Title: Effect of 5 µM brequinar for one day on the proteome of human PaTu-8902 pancreatic adenocarcinoma cells (rows 1–242 of 969)

Pancreatic cancer cells of the PaTu-8902 line received 5 µM brequinar or DMSO vehicle for 24 hours. The drug inhibits dihydroorotate dehydrogenase (DHODH), an inner mitochondrial membrane enzyme that passes electrons to ubiquinone while making orotate, a step required for de novo synthesis of pyrimidine nucleotides.

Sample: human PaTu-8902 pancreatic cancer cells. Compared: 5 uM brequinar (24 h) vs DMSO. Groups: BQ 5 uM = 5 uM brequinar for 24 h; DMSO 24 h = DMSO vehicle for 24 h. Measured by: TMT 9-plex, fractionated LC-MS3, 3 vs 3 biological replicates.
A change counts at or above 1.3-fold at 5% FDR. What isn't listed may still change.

Of 6709 proteins tested, 280 were higher and 689 lower in “BQ 5 uM” than in “DMSO 24 h”.

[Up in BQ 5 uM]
Symbol	Description	Fold change	q
SLC5A3	Sodium/myo-inositol cotransporter	2.4-fold	4e-05
CCNE1	G1/S-specific cyclin-E1	2.3-fold	1e-05
UPK2	Uroplakin-2	2.2-fold	5e-05
E2F7	Transcription factor E2F7	2.1-fold	4e-05
GPRIN1	G protein-regulated inducer of neurite outgrowth 1	2.1-fold	5e-05
CKAP2L	Cytoskeleton-associated protein 2-like	2-fold	3e-05
ESCO2	N-acetyltransferase ESCO2	2-fold	8e-05
CLSPN	Claspin	2-fold	4e-05
PIMREG	Protein PIMREG	1.9-fold	3e-05
CTSV	Cathepsin L2	1.9-fold	6e-05
TREX1	Three-prime repair exonuclease 1	1.9-fold	9e-05
REPIN1	DNA-binding protein REPIN1	1.9-fold	0.0006
NEO1	Neogenin	1.9-fold	4e-05
PCDH9	Protocadherin-9	1.9-fold	0.0001
MILR1	Allergin-1	1.9-fold	0.0009
IRF9	Interferon regulatory factor 9	1.9-fold	0.0002
AKAP5	A-kinase anchor protein 5	1.9-fold	0.0001
RRN3	RNA polymerase I-specific transcription initiation factor RRN3	1.9-fold	5e-05
SLPI	Antileukoproteinase	1.9-fold	0.0006
ZNF503	Zinc finger protein 503	1.9-fold	8e-05
FOXM1	Forkhead box protein M1	1.8-fold	3e-05
SDC4	Syndecan-4	1.8-fold	4e-05
SIPA1	Signal-induced proliferation-associated protein 1	1.8-fold	0.0001
GLUL	Glutamine synthetase	1.8-fold	0.0003
ABCB6	ATP-binding cassette sub-family B member 6	1.8-fold	8e-05
ZBED1	E3 SUMO-protein ligase ZBED1	1.8-fold	0.0006
CCND3	G1/S-specific cyclin-D3	1.8-fold	0.0003
PPP1R3F	Protein phosphatase 1 regulatory subunit 3F	1.8-fold	0.003
SKP2	S-phase kinase-associated protein 2	1.8-fold	9e-05
PDLIM2	PDZ and LIM domain protein 2	1.7-fold	0.0002
SPIN2B	Spindlin-2B	1.7-fold	0.0003
IL17RA	Interleukin-17 receptor A	1.7-fold	0.0004
NECTIN1	Nectin-1	1.7-fold	0.0008
RNF8	E3 ubiquitin-protein ligase RNF8	1.7-fold	0.0003
CPNE2	Copine-2	1.7-fold	0.003
ANLN	Anillin	1.7-fold	0.0001
CCHCR1	B0S7V6_HUMAN Coiled-coil alpha-helical rod protein 1	1.7-fold	0.0003
CKAP2	Cytoskeleton-associated protein 2	1.7-fold	0.0002
ALDH3B1	Aldehyde dehydrogenase family 3 member B1	1.6-fold	0.0001
FRMD8	FERM domain-containing protein 8	1.6-fold	0.0001
UCK1	Uridine-cytidine kinase 1	1.6-fold	0.002
FAM83A	Protein FAM83A	1.6-fold	0.0004
CDCA5	Sororin	1.6-fold	0.0005
KLF4	Krueppel-like factor 4	1.6-fold	0.0006
SEC11C	Signal peptidase complex catalytic subunit SEC11C	1.6-fold	0.0003
SGO1	Shugoshin 1	1.6-fold	0.0003
CCPG1	Cell cycle progression protein 1	1.6-fold	0.0007
LGALS9C	Galectin-9C	1.6-fold	0.002
KDM3A	Lysine-specific demethylase 3A	1.6-fold	0.0003
ULBP2	UL16-binding protein 2	1.6-fold	0.0007
SMTN	Smoothelin	1.6-fold	0.0004
GTSE1	G2 and S phase-expressed protein 1	1.6-fold	0.002
TACC1	Transforming acidic coiled-coil-containing protein 1	1.6-fold	0.0006
CDC42EP4	Cdc42 effector protein 4	1.6-fold	0.0003
APOBEC3B	DNA dC->dU-editing enzyme APOBEC-3B	1.6-fold	0.0004
SGO2	Shugoshin 2	1.6-fold	0.001
ANXA9	Annexin A9	1.6-fold	0.0006
LTBP3	Latent-transforming growth factor beta-binding protein 3	1.6-fold	0.001
YPEL5	Protein yippee-like 5	1.5-fold	0.0003
MYBL2	Myb-related protein B	1.5-fold	0.002
RHBDF1	Inactive rhomboid protein 1	1.5-fold	0.0006
PLCD1	1-phosphatidylinositol 4,5-bisphosphate phosphodiesterase delta-1	1.5-fold	0.0008
APOL6	Apolipoprotein L6	1.5-fold	0.004
SLC27A3	Long-chain fatty acid transport protein 3	1.5-fold	0.0009
MELTF	Melanotransferrin	1.5-fold	0.0004
ZNF511	Zinc finger protein 511	1.5-fold	0.004
DNASE1L1	Deoxyribonuclease-1-like 1	1.5-fold	0.0004
DGAT1	Diacylglycerol O-acyltransferase 1	1.5-fold	0.001
GRB7	Growth factor receptor-bound protein 7	1.5-fold	0.001
ZNF688	Zinc finger protein 688	1.5-fold	0.0006
DCAF15	DDB1- and CUL4-associated factor 15	1.5-fold	0.002
GNL3L	Guanine nucleotide-binding protein-like 3-like protein	1.5-fold	0.0006
MYORG	Myogenesis-regulating glycosidase	1.5-fold	0.0008
DBF4	Protein DBF4 homolog A	1.5-fold	0.001
VILL	Villin-like protein	1.5-fold	0.001
RRM2	Ribonucleoside-diphosphate reductase subunit M2	1.5-fold	0.01
CPNE8	Copine-8	1.5-fold	0.003
SDC1	Syndecan-1	1.5-fold	0.0006
BSDC1	BSD domain-containing protein 1	1.5-fold	0.002
GOLM1	Golgi membrane protein 1	1.5-fold	0.001
COBLL1	Cordon-bleu protein-like 1	1.5-fold	0.0006
CSRP2	Cysteine and glycine-rich protein 2	1.5-fold	0.004
APOBEC3C	DNA dC->dU-editing enzyme APOBEC-3C	1.5-fold	0.001
ATP23	Mitochondrial inner membrane protease ATP23 homolog	1.5-fold	0.002
TMEM132A	Transmembrane protein 132A	1.5-fold	0.0009
FAM219A	Protein FAM219A	1.5-fold	0.0008
MICALL2	MICAL-like protein 2	1.5-fold	0.004
LLGL1	Lethal(2) giant larvae protein homolog 1	1.5-fold	0.004
JCAD	Junctional cadherin 5-associated protein	1.5-fold	0.0006
ZNF530	Zinc finger protein 530	1.5-fold	0.003
NAB1	NGFI-A-binding protein 1	1.5-fold	0.0005
ABHD18	Protein ABHD18	1.5-fold	0.002
CCNA2	Cyclin-A2	1.5-fold	0.001
MICA	MHC class I polypeptide-related sequence A	1.5-fold	0.001
PRKRA	Interferon-inducible double-stranded RNA-dependent protein kinase activator A	1.5-fold	0.0006
SEL1L3	Protein sel-1 homolog 3	1.5-fold	0.001
CDON	Cell adhesion molecule-related/down-regulated by oncogenes	1.5-fold	0.0009
ITM2C	F5H4I5_HUMAN Integral membrane protein 2C	1.5-fold	0.002
CENPF	Centromere protein F	1.5-fold	0.006
PDK2	[Pyruvate dehydrogenase (acetyl-transferring)] kinase isozyme 2, mitochondrial	1.5-fold	0.0007
GGA2	ADP-ribosylation factor-binding protein GGA2	1.5-fold	0.004
TST	Thiosulfate sulfurtransferase	1.5-fold	0.005
AREG	Amphiregulin	1.5-fold	0.001
TMEM214	Transmembrane protein 214	1.4-fold	0.002
SLBP	Histone RNA hairpin-binding protein	1.4-fold	0.008
SERPINE2	Glia-derived nexin	1.4-fold	0.0009
ADD1	Alpha-adducin	1.4-fold	0.0006
DDR1	Epithelial discoidin domain-containing receptor 1	1.4-fold	0.0008
LUZP1	Leucine zipper protein 1	1.4-fold	0.001
HIRIP3	HIRA-interacting protein 3	1.4-fold	0.0008
ING4	Inhibitor of growth protein 4	1.4-fold	0.005
TMED1	Transmembrane emp24 domain-containing protein 1	1.4-fold	0.001
FOXJ1	Forkhead box protein J1	1.4-fold	0.002
MARVELD3	MARVEL domain-containing protein 3	1.4-fold	0.0009
RELL1	RELT-like protein 1	1.4-fold	0.007
KRTCAP3	Keratinocyte-associated protein 3	1.4-fold	0.02
PRKCG	Protein kinase C gamma type	1.4-fold	0.003
KCTD3	BTB/POZ domain-containing protein KCTD3	1.4-fold	0.004
FLYWCH1	FLYWCH-type zinc finger-containing protein 1	1.4-fold	0.002
FANCD2	Fanconi anemia group D2 protein	1.4-fold	0.001
SREBF2	Sterol regulatory element-binding protein 2	1.4-fold	0.001

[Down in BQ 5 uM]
Gene	Description	Fold change	q
RSL1D1	Ribosomal L1 domain-containing protein 1	6.1-fold	4e-05
UTP14A	U3 small nucleolar RNA-associated protein 14 homolog A	5.9-fold	9e-07
WDR46	WD repeat-containing protein 46	5.6-fold	1e-06
UTP11	Probable U3 small nucleolar RNA-associated protein 11	5.4-fold	3e-06
FCF1	rRNA-processing protein FCF1 homolog	4.9-fold	2e-05
SLX9	Ribosome biogenesis protein SLX9 homolog	4.7-fold	7e-07
NSA2	Ribosome biogenesis protein NSA2 homolog	4.1-fold	3e-06
RPS19BP1	Active regulator of SIRT1	3.9-fold	2e-06
SURF6	Surfeit locus protein 6	3.8-fold	3e-06
GTPBP4	GTP-binding protein 4	3.8-fold	0.003
ZCCHC9	Zinc finger CCHC domain-containing protein 9	3.7-fold	2e-06
RPF1	Ribosome production factor 1	3.7-fold	6e-06
RRP7A	Ribosomal RNA-processing protein 7 homolog A	3.5-fold	2e-05
UTP6	U3 small nucleolar RNA-associated protein 6 homolog	3.5-fold	2e-06
RRP36	Ribosomal RNA processing protein 36 homolog	3.4-fold	2e-06
DCAF13	DDB1- and CUL4-associated factor 13	3.4-fold	3e-06
ETS1	Protein C-ets-1	3.3-fold	0.0008
H1-2	Histone H1.2	3.3-fold	9e-05
DDX56	Probable ATP-dependent RNA helicase DDX56	3.2-fold	2e-06
DDX52	Probable ATP-dependent RNA helicase DDX52	3.2-fold	2e-06
FSAF1	40S small subunit processome assembly factor 1	3.1-fold	2e-06
PDCD11	Protein RRP5 homolog	2.9-fold	1e-05
MT1E	Metallothionein-1E	2.9-fold	6e-06
CCDC59	Thyroid transcription factor 1-associated protein 26	2.9-fold	0.0008
NOP53	Ribosome biogenesis protein NOP53	2.9-fold	2e-05
DNTTIP2	Deoxynucleotidyltransferase terminal-interacting protein 2	2.9-fold	9e-06
NOL6	Nucleolar protein 6	2.9-fold	5e-06
PNO1	RNA-binding protein PNO1	2.7-fold	1e-05
DUSP4	Dual specificity protein phosphatase 4	2.6-fold	0.0006
CDCA7	Cell division cycle-associated protein 7	2.5-fold	2e-05
HMGB1	High mobility group protein B1	2.5-fold	0.04
MALT1	Mucosa-associated lymphoid tissue lymphoma translocation protein 1	2.5-fold	0.0009
RPL7L1	Ribosomal protein uL30-like	2.5-fold	1e-05
RAP1B	Ras-related protein Rap-1b	2.5-fold	0.004
IL1A	Interleukin-1 alpha	2.4-fold	5e-05
TNFRSF12A	Tumor necrosis factor receptor superfamily member 12A	2.4-fold	8e-06
UTP18	U3 small nucleolar RNA-associated protein 18 homolog	2.4-fold	1e-05
NOL7	U3 small nucleolar RNA-associated protein NOL7	2.4-fold	1e-05
CCND1	G1/S-specific cyclin-D1	2.4-fold	8e-05
C1QBP	Complement component 1 Q subcomponent-binding protein, mitochondrial	2.4-fold	0.009
MID1IP1	Mid1-interacting protein 1	2.4-fold	0.0002
CCDC137	Coiled-coil domain-containing protein 137	2.3-fold	3e-05
UTP20	Small subunit processome component 20 homolog	2.3-fold	2e-05
NIFK	MKI67 FHA domain-interacting nucleolar phosphoprotein	2.2-fold	1e-05
PABPC1	Polyadenylate-binding protein 1	2.2-fold	0.004
RIOK2	Serine/threonine-protein kinase RIO2	2.2-fold	0.0002
PUM3	Pumilio homolog 3	2.2-fold	3e-05
RPL15	Large ribosomal subunit protein eL15	2.2-fold	0.009
UBE2L3	Ubiquitin-conjugating enzyme E2 L3	2.2-fold	0.01
RPL22L1	Ribosomal protein eL22-like	2.2-fold	8e-05
RBM28	RNA-binding protein 28	2.2-fold	4e-05
CDKN3	Cyclin-dependent kinase inhibitor 3	2.1-fold	0.0002
GART	Trifunctional purine biosynthetic protein adenosine-3	2.1-fold	0.02
RCL1	RNA 3'-terminal phosphate cyclase-like protein	2.1-fold	3e-05
DDX24	ATP-dependent RNA helicase DDX24	2.1-fold	8e-05
RRP12	RRP12-like protein	2.1-fold	5e-05
MT1X	Metallothionein-1X	2.1-fold	0.0005
H2BC20P	Putative histone H2B type 2-C	2.1-fold	0.005
ISG20L2	Interferon-stimulated 20 kDa exonuclease-like 2	2.1-fold	9e-05
PRELID3B	PRELI domain containing protein 3B	2-fold	3e-05
LCMT2	tRNA wybutosine-synthesizing protein 4	2-fold	0.0003
DDX27	Probable ATP-dependent RNA helicase DDX27	2-fold	4e-05
LTV1	Protein LTV1 homolog	2-fold	0.0001
ETNK1	Ethanolamine kinase 1	2-fold	0.0001
CMIP	C-Maf-inducing protein	2-fold	2e-05
GNL3	Guanine nucleotide-binding protein-like 3	2-fold	5e-05
BYSL	Bystin	2-fold	2e-05
THBS1	Thrombospondin-1	2-fold	8e-05
CMSS1	Protein CMSS1	1.9-fold	0.0004
GNL2	Nucleolar GTP-binding protein 2	1.9-fold	5e-05
PWP1	Periodic tryptophan protein 1 homolog	1.9-fold	0.0001
UTP23	rRNA-processing protein UTP23 homolog	1.9-fold	0.0002
H1-4	Histone H1.4	1.9-fold	0.002
TUBA1C	Tubulin alpha-1C chain	1.9-fold	0.002
TYMS	Thymidylate synthase	1.9-fold	0.0006
CHORDC1	Cysteine and histidine-rich domain-containing protein 1	1.9-fold	0.006
RBM34	RNA-binding protein 34	1.9-fold	0.0002
H1-5	Histone H1.5	1.9-fold	0.01
DDX49	Probable ATP-dependent RNA helicase DDX49	1.9-fold	0.0001
KCTD5	BTB/POZ domain-containing protein KCTD5	1.9-fold	0.004
ID1	DNA-binding protein inhibitor ID-1	1.8-fold	0.003
RPS15A	Small ribosomal subunit protein uS8	1.8-fold	0.004
FABP5	Fatty acid-binding protein 5	1.8-fold	0.004
LRP6	Low-density lipoprotein receptor-related protein 6	1.8-fold	0.001
NOP16	Nucleolar protein 16	1.8-fold	0.0001
YAE1	Protein YAE1 homolog	1.8-fold	0.004
LIAS	Lipoyl synthase, mitochondrial	1.8-fold	9e-05
STK17A	Serine/threonine-protein kinase 17A	1.8-fold	0.001
C12orf57	Protein C10	1.8-fold	0.008
GET3	ATPase GET3	1.8-fold	0.02
SKAP2	Src kinase-associated phosphoprotein 2	1.8-fold	0.0008
CHKA	Choline kinase alpha	1.8-fold	0.0006
XRN2	5'-3' exoribonuclease 2	1.8-fold	0.02
BMS1	Ribosome biogenesis protein BMS1 homolog	1.8-fold	0.0003
TUBB3	Tubulin beta-3 chain	1.8-fold	0.004
SNUPN	Snurportin-1	1.8-fold	0.002
ABT1	Activator of basal transcription 1	1.8-fold	0.0003
NTSR1	Neurotensin receptor type 1	1.8-fold	0.002
EDF1	Endothelial differentiation-related factor 1	1.8-fold	0.02
TPT1	Translationally-controlled tumor protein	1.8-fold	0.002
FBL	rRNA 2'-O-methyltransferase fibrillarin	1.8-fold	0.009
NOP14	Nucleolar protein 14	1.8-fold	0.0001
NAP1L1	Nucleosome assembly protein 1-like 1	1.8-fold	0.01
CALB1	Calbindin	1.8-fold	0.003
PPP1R10	Serine/threonine-protein phosphatase 1 regulatory subunit 10	1.8-fold	0.0001
PIR	Pirin	1.8-fold	0.02
BCL10	B-cell lymphoma/leukemia 10	1.8-fold	0.002
RANBP1	Ran-specific GTPase-activating protein	1.8-fold	0.004
EEF2	Elongation factor 2	1.7-fold	0.004
RPL35A	Large ribosomal subunit protein eL33	1.7-fold	0.003
TTC12	Tetratricopeptide repeat protein 12	1.7-fold	0.002
EZR	Ezrin	1.7-fold	0.01
SEC62	Translocation protein SEC62	1.7-fold	0.006
UVSSA	UV-stimulated scaffold protein A	1.7-fold	0.0002
WARS1	Tryptophan--tRNA ligase, cytoplasmic	1.7-fold	0.01
KIF15	Kinesin-like protein KIF15	1.7-fold	0.004
RABGGTB	Geranylgeranyl transferase type-2 subunit beta	1.7-fold	0.003
UBE2C	Ubiquitin-conjugating enzyme E2 C	1.7-fold	0.002
MECOM	Histone-lysine N-methyltransferase MECOM	1.7-fold	0.0003
EBNA1BP2	Probable rRNA-processing protein EBP2	1.7-fold	0.0002
TUBA1B	Tubulin alpha-1B chain	1.7-fold	0.005

The largest decreases are in small-subunit processome and other pre-ribosome assembly factors: RSL1D1 falls about six-fold, and UTP14A, WDR46 and UTP11 fall more than five-fold. Increases centre on G1/S and replication-stress proteins such as cyclin E1, E2F7, claspin, SKP2 and FOXM1, along with the myo-inositol transporter SLC5A3.